Title: mmaa Methylmalonic aciduria type A protein, mitochondrial in Danio rerio [A7MBT8]

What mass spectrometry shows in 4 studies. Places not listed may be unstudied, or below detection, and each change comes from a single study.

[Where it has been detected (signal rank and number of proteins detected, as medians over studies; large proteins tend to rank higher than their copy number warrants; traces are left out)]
- liver — #1800 of 5200 (1 study)
- ventricle — #1900 of 5000 (1 study)
- sperm — #2300 of 4700 (1 study)
- atrium — #3000 of 5300 (1 study)

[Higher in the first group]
- zebrafish PAC2 embryonic cell line cultured cells | day 14 (stationary phase) vs day 8 (exponential phase) | 1.9x (n=4)